C1H21ORF33 (Uncharacterized protein), Gallus gallus

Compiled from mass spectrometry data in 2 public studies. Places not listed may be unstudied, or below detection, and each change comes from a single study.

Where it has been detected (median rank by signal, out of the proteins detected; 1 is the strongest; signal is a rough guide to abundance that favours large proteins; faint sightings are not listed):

• liver — #320 of 1200 (1 study)
• skeletal muscle — #340 of 1000 (1 study)
• DT40 cells — #980 of 6100 (1 study)